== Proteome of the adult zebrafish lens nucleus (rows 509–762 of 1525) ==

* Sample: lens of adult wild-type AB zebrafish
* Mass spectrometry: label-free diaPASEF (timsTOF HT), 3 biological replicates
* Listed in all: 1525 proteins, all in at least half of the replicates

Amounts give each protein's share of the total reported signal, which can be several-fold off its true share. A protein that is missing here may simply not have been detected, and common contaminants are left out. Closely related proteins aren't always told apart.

Non-lysosomal glucosylceramidase (gba2): 54 ppm; Myeloid-derived growth factor (mydgf): 54 ppm; AP-2 complex subunit alpha (ap2a1): 54 ppm; Large ribosomal subunit protein uL15 (rpl27a): 54 ppm; Voltage-dependent anion-selective channel protein 1 (vdac1): 54 ppm; Uncharacterized protein LOC556781 (tdh2): 53 ppm; Phosphoserine aminotransferase (psat1): 53 ppm; Malectin (mlec): 53 ppm.
MARCKS-related protein 1-B (marcksl1b): 53 ppm; RNA-splicing ligase RtcB homolog (rtcb): 53 ppm; Actin-related protein 2/3 complex subunit 5 (arpc5la): 53 ppm; H(+)-transporting two-sector ATPase (atp6v1aa): 53 ppm; Eukaryotic translation initiation factor 3 subunit C (eif3c): 52 ppm; Aspartate beta-hydroxylase isoform X1 (asph): 52 ppm; Caveolin (cav1): 52 ppm; Phosphatidylinositol transfer protein, beta,-like (pitpnbl): 52 ppm.
small monomeric GTPase (ralab): 52 ppm; Junctional adhesion molecule 3B (jam3b): 52 ppm; Pyrroline-5-carboxylate reductase 3 (pycr3): 51 ppm; T-complex protein 1 subunit gamma (cct3): 51 ppm; Lamin-B2 (lmnb2): 51 ppm; Eukaryotic translation initiation factor 3 subunit A (eif3a): 51 ppm; Phosphoglucomutase-1 (pgm1): 51 ppm; ribose-5-phosphate isomerase (rpia): 51 ppm.
Small ribosomal subunit protein uS5 (rps2): 51 ppm; Ubiquitin carboxyl-terminal hydrolase (usp5): 51 ppm; Cab39 protein (cab39l1): 50 ppm; ATP-dependent 6-phosphofructokinase (pfkpa): 50 ppm; T-complex protein 1 subunit beta (cct2): 50 ppm; Cytoplasmic FMR1-interacting protein (cyfip2): 50 ppm; Synaptic vesicle membrane protein VAT-1 homolog (vat1): 50 ppm; Protein phosphatase 1B (ppm1ba): 49 ppm.
Influenza virus NS1A-binding protein homolog A (ivns1abpa): 49 ppm; Serine--tRNA ligase, cytoplasmic (sars1): 49 ppm; Astrocytic phosphoprotein PEA-15 (pea15): 49 ppm; Glycylpeptide N-tetradecanoyltransferase (nmt1a): 49 ppm; inorganic diphosphatase (ppa1b): 48 ppm; Catenin delta-1 isoform X1 (ctnnd1): 48 ppm; Ribosomal protein L18 (rpl18): 48 ppm; Drebrin-like b (dbnlb): 48 ppm.
Adenylosuccinate lyase (adsl): 48 ppm; Protein MEMO1 (memo1): 47 ppm; ethanolamine kinase (etnk2): 47 ppm; L-gulonate 3-dehydrogenase (cryl1): 47 ppm; S-formylglutathione hydrolase (esd): 47 ppm; Proteasome subunit beta (psmb7): 47 ppm; RAS-related 2 (rras2): 47 ppm; Aldehyde dehydrogenase, mitochondrial (aldh2.1): 46 ppm.
Glucose 1,6-bisphosphate synthase (pgm2l1): 46 ppm; Casein kinase II subunit beta (csnk2b): 46 ppm; receptor protein-tyrosine kinase (ephb2b): 46 ppm; non-specific serine/threonine protein kinase (csnk2a4): 46 ppm; Thioredoxin domain-containing protein 17 (txndc17): 46 ppm; Carboxymethylenebutenolidase homolog (cmbl): 46 ppm; 26S proteasome regulatory subunit 6B (psmc4): 45 ppm; F-actin-capping protein subunit alpha (capza1b): 45 ppm.
N-acetyltaurine hydrolase (pter): 45 ppm; KH domain containing, RNA binding, signal transduction associated 1 (khdrbs1a): 44 ppm; Gap junction protein (gja8a): 44 ppm; Ras-related protein Rab-4B (rab4b): 44 ppm; Obg-like ATPase 1 (ola1): 44 ppm; Plastin-3 (pls3): 44 ppm; Brain acid soluble protein 1 homolog (basp1): 44 ppm; RNA helicase (eif4a1a): 44 ppm.
Dolichyl-diphosphooligosaccharide--protein glycosyltransferase subunit 2 (rpn2): 44 ppm; Hemoglobin subunit alpha (hbaa1): 44 ppm; Extended synaptotagmin-1 isoform X1 (esyt1b): 44 ppm; WW domain-binding protein 2 (wbp2): 44 ppm; Farnesyl pyrophosphate synthase (fdps): 44 ppm; Heat shock protein 4, like (hspa4a): 44 ppm; Tropomodulin-2 (tmod2): 43 ppm; Eukaryotic translation initiation factor 5 (eif5): 43 ppm.
Translin-associated protein X (tsnax): 43 ppm; Serine/threonine-protein phosphatase (ppp1cb): 43 ppm; Eukaryotic translation initiation factor 3 subunit B (eif3ba): 43 ppm; TRPM8 channel-associated factor homolog (tcaf): 43 ppm; Crystallin, zeta (quinone reductase) (cryz): 43 ppm; 60S ribosomal protein L7a (rpl7a): 42 ppm; Hemoglobin subunit beta-1 (ba1): 42 ppm; Calcium-transporting ATPase (atp2b1a): 42 ppm.
F-actin-capping protein subunit beta (capzb): 42 ppm; Heat shock 70 kDa protein isoform X1 (hsp70.1): 42 ppm; Hydrolase RBBP9 (rbbp9): 42 ppm; Transcriptional regulator protein Pur-beta (purb): 42 ppm; Adenosylhomocysteinase (ahcyl2b): 42 ppm; Actin-binding LIM protein 1 isoform X1 (ablim1b): 42 ppm; Dihydropteridine reductase (qdpra): 42 ppm; Unconventional myosin-Ib isoform X1 (myo1b): 42 ppm.
Interleukin enhancer-binding factor 3 homolog (ilf3): 41 ppm; Desmoplakin-A (dspa): 41 ppm; SH3 domain-binding glutamic acid-rich-like protein (sh3bgrl): 41 ppm; Eukaryotic translation initiation factor 5B (eif5b): 41 ppm; Superoxide dismutase (sod2): 41 ppm; cAMP-dependent protein kinase (prkacbb): 41 ppm; Ankyrin-3 isoform X1 (ank3a): 41 ppm; Aldo-keto reductase family 1 member B1 (akr1b1.2): 40 ppm.
Proliferation-associated 2G4, b (pa2g4b): 40 ppm; acetyl-CoA C-acetyltransferase (acat2): 40 ppm; Protein-L-isoaspartate(D-aspartate) O-methyltransferase (pcmt): 40 ppm; Sorcin (sri): 40 ppm; Exportin-T (xpot): 40 ppm; Drebrin isoform X1 (dbn1): 40 ppm; Cell adhesion molecule 1 precursor (cadm1a): 40 ppm; ATPase H+-transporting V1 subunit E1a (atp6v1e1a): 40 ppm.
Malic enzyme (me2): 39 ppm; 14 kDa phosphohistidine phosphatase (phpt1): 39 ppm; dynamin GTPase (dnm2a): 39 ppm; CUGBP Elav-like family member 1 (celf1): 39 ppm; Heterogeneous nuclear ribonucleoprotein A/B (hnrnpaba): 39 ppm; NAD(P)H-hydrate epimerase (naxe): 38 ppm; Proteasome (Prosome, macropain) 26S subunit, ATPase, 1b (psmc1a): 38 ppm; Eukaryotic translation initiation factor 3 subunit M (eif3m): 38 ppm.
Sickle tail protein homolog isoform X1 (si:ch211-207d6.2): 38 ppm; Myeloid leukemia-associated SET translocation protein (setb): 38 ppm; Pyruvate kinase (pkmb): 38 ppm; Growth factor receptor-bound protein 2 (grb2b): 38 ppm; Coatomer subunit epsilon (cope): 38 ppm; Nipsnap homolog 3A (C. elegans) (nipsnap3a): 38 ppm; Vacuolar proton pump subunit B (atp6v1b2): 37 ppm; Serine/threonine-protein phosphatase (ppp3ccb): 37 ppm.
small monomeric GTPase (rap2b): 37 ppm; T-complex protein 1 subunit epsilon (cct5): 37 ppm; Fatty acid-binding protein, heart (fabp3): 37 ppm; 26S protease regulatory subunit 6A isoform X1 (psmc3): 37 ppm; 26S proteasome regulatory subunit 8 (psmc5): 37 ppm; Cytosolic non-specific dipeptidase (cndp2): 37 ppm; RNA-binding protein 24 (rbm24): 36 ppm; 1-alkyl-2-acetylglycerophosphocholine esterase (pafah1b2): 36 ppm.
T-complex protein 1 subunit eta (cct7): 36 ppm; N-terminal amino-acid N(alpha)-acetyltransferase NatA (naa10): 36 ppm; Beta-enolase (eno3): 36 ppm; protein-ribulosamine 3-kinase (fn3krp): 36 ppm; Nck-associated protein 1 (nckap1): 36 ppm; PITH domain-containing protein 1 (pithd1): 36 ppm; Calnexin (canx): 36 ppm; Desmoplakin-B (dspb): 36 ppm.
Adenylyl cyclase-associated protein (cap1): 36 ppm; Myosin, light chain 9b, regulatory (myl9b): 35 ppm; Actin-related protein 3B isoform X1 (actr3b): 35 ppm; Eukaryotic translation initiation factor 3 subunit I (eif3i): 35 ppm; NADH-cytochrome b5 reductase (cyb5r1): 35 ppm; ADP-sugar pyrophosphatase (nudt5): 35 ppm; Testin (tes): 35 ppm; Alpha-1,4 glucan phosphorylase (pygmb): 35 ppm.
Rho GTPase-activating protein 12 isoform X1 (arhgap12b): 35 ppm; Aminopeptidase B isoform X1 (rnpep): 35 ppm; Clathrin heavy chain (cltca): 35 ppm; Gap junction epsilon-1 protein-like (gje1b): 35 ppm; Ras-related protein Rab-6B isoform X1 (rab6ba): 34 ppm; Cullin 3a (cul3a): 34 ppm; Uncharacterized protein LOC555791 isoform X1 (zgc:162952): 34 ppm; Protein 4.1 (epb41a): 34 ppm.
Guanine nucleotide-binding protein G(o) subunit alpha (gnao1a): 34 ppm; Heat shock protein HSP 90-alpha 1 (hsp90a.1): 34 ppm; Exportin-2 (cse1l): 34 ppm; 26S proteasome non-ATPase regulatory subunit 7 (psmd7): 34 ppm; Dipeptidyl peptidase 9 (dpp9): 34 ppm; Transcription factor BTF3 homolog 4 (btf3l4): 34 ppm; Hsp90 co-chaperone Cdc37 (cdc37): 34 ppm; peptide-methionine (S)-S-oxide reductase (msraa): 34 ppm.
Dihydropteridine reductase (qdprb.1): 34 ppm; AP-2 complex subunit mu-A (ap2m1a/ap2m1b): 33 ppm; BAG family molecular chaperone regulator 2 (bag2): 33 ppm; Phosphoribosyl pyrophosphate synthase-associated protein 1 (prpsap1): 33 ppm; Ubiquitin carboxyl-terminal hydrolase (usp14): 33 ppm; Asparagine--tRNA ligase, cytoplasmic (nars1): 33 ppm; CXXC motif containing zinc binding protein (czib): 33 ppm; Ribosomal protein L15 (rpl15): 33 ppm.
Heterogeneous nuclear ribonucleoprotein D0 (hnrnpd): 33 ppm; Casein kinase II alpha 1 subunit isoform X1 (ck2a1): 33 ppm; Nicotinamide phosphoribosyltransferase (nampt1): 33 ppm; Ribulose-phosphate 3-epimerase (rpe): 33 ppm; Thioredoxin-dependent peroxide reductase, mitochondrial (prdx3): 33 ppm; Plakophilin 3b (pkp3b): 33 ppm; Solute carrier family 2 member 1b (slc2a1b): 33 ppm; H1.0 linker histone (h1-0): 33 ppm.
Phenylalanine--tRNA ligase alpha subunit (farsa): 32 ppm; aldehyde dehydrogenase (NAD(+)) (aldh7a1): 32 ppm; Polyadenylate-binding protein (pabpc4): 32 ppm; Ras-related protein Rab-18-B (rab18b): 32 ppm; AP complex subunit sigma (ap2s1): 32 ppm; Serine/threonine-protein kinase OSR1 (oxsr1b): 32 ppm; Aspartate aminotransferase, mitochondrial (got2a): 32 ppm; 26S proteasome non-ATPase regulatory subunit 8 (psmd8): 32 ppm.
Protein kinase, cAMP-dependent, regulatory, type I, beta (prkar1b): 32 ppm; threonine--tRNA ligase (tars1): 32 ppm; Inositol-1-monophosphatase (impa2): 32 ppm; Protein kinase C and casein kinase substrate in neurons 2 (pacsin2): 32 ppm; Stress-induced-phosphoprotein 1 (stip1): 32 ppm; Glycogen debranching enzyme (agla): 32 ppm; SH3 and multiple ankyrin repeat domains protein 3 isoform X1 (shank3a): 31 ppm; Large ribosomal subunit protein uL3 (rpl3): 31 ppm.
26S proteasome non-ATPase regulatory subunit 1 (psmd1): 31 ppm; Spermidine synthase (srm): 31 ppm; GTP-binding protein Rheb-like (rhebl1): 31 ppm; 26S proteasome non-ATPase regulatory subunit 11A (psmd11a): 31 ppm; 60S ribosomal protein L5 (rpl5a): 31 ppm; Monocarboxylate transporter 1 (slc16a1b): 31 ppm; Glutamine amidotransferase-like class 1 domain-containing protein 1 (gatd1): 31 ppm; SH3 domain-binding glutamic acid-rich-like protein 3 (sh3bgrl3): 31 ppm.
Eukaryotic translation initiation factor 4B (eif4ba): 31 ppm; Casein kinase 2, alpha prime polypeptide b (csnk2a2b): 31 ppm; protein-arginine deiminase (padi2): 31 ppm; 26S proteasome regulatory subunit 7 (psmc2): 31 ppm; Calpain-2 catalytic subunit (capn2a): 30 ppm; UMP-CMP kinase (cmpk): 30 ppm; Fatty acid synthase (fasn): 30 ppm; CYFIP-related Rac1 interactor A (fam49a): 30 ppm.
peptidylprolyl isomerase (fkbp2): 30 ppm; Transportin 2 (Importin 3, Karyopherin beta 2b) (tnpo2a): 30 ppm; GMP reductase (gmpr2): 30 ppm; Activated RNA polymerase II transcriptional coactivator p15 (sub1b): 30 ppm; Tropomyosin 3 (tpm3): 30 ppm; 26S proteasome non-ATPase regulatory subunit 14 (psmd14): 30 ppm; thioredoxin-dependent peroxiredoxin (prdx4): 30 ppm; FAS-associated factor 1 (faf1): 30 ppm.
glycogenin glucosyltransferase (gyg1a): 30 ppm; Solute carrier family 25 member 3 (slc25a3b): 30 ppm; Myosin, light chain 12, genome duplicate 2 (myl12.2): 29 ppm; Aflatoxin B1 aldehyde reductase member 2 (akr7a3): 29 ppm; Nucleolysin TIAR isoform X1 (tial1): 29 ppm; 6-phosphogluconolactonase (pgls): 29 ppm; Carbonic anhydrase 14 precursor (ca14): 29 ppm; Ubiquitin-conjugating enzyme E2 variant 1 (ube2v1): 29 ppm.
SPARC-like 1 (sparcl1): 29 ppm; Protein scribble homolog (scrib): 29 ppm; Filamin C, gamma b (actin-binding protein 280) (flncb): 29 ppm; Omega-amidase NIT2 (nit2): 29 ppm; Large ribosomal subunit protein eL36 (rpl36): 29 ppm; Progressive ankylosis protein homolog B (ankhb): 29 ppm; Ubiquitin thioesterase (otub1b): 29 ppm; Calpain-1 catalytic subunit (si:dkeyp-50d11.2): 29 ppm.
ATPase GET3 (get3): 29 ppm; Programmed cell death protein 10-B (pdcd10b): 29 ppm; Trans-1,2-dihydrobenzene-1,2-diol dehydrogenase (dhdh.1): 28 ppm; Vacuolar protein sorting-associated protein 35 (vps35): 28 ppm; Osteoclast-stimulating factor 1 (ostf1): 28 ppm; Deoxyribonuclease (dnase1l1l): 28 ppm; Phospholysine phosphohistidine inorganic pyrophosphate phosphatase (lhpp): 28 ppm; Ankyrin repeat and BTB (POZ) domain-containing 2b (abtb2b): 28 ppm.
Actin-related protein 2/3 complex subunit 5 (arpc5lb): 28 ppm; Armadillo repeat protein deleted in velo-cardio-facial syndrome isoform X1 (arvcfb): 28 ppm; 1-alkyl-2-acetylglycerophosphocholine esterase (pafah1b3): 28 ppm; 26S protease regulatory subunit 10B (psmc6): 28 ppm; type I protein arginine methyltransferase (prmt1): 28 ppm; 26S proteasome non-ATPase regulatory subunit 4 (psmd4a): 28 ppm; Kinesin-like protein (kif5ba): 28 ppm; Uncharacterized protein si:ch211-132g1.3 isoform X3 (si:ch211-132g1.3): 28 ppm.
phenylalanine--tRNA ligase (farsb): 28 ppm; Ataxin-1 ubiquitin-like interacting protein (ubqln4): 28 ppm; Thioredoxin domain-containing protein 12 (txndc12): 28 ppm; Actin-related protein 2/3 complex subunit 5 (arpc5a): 27 ppm; Clathrin heavy chain (cltcb): 27 ppm; Dedicator of cytokinesis protein 7 isoform X1 (dock7): 27 ppm.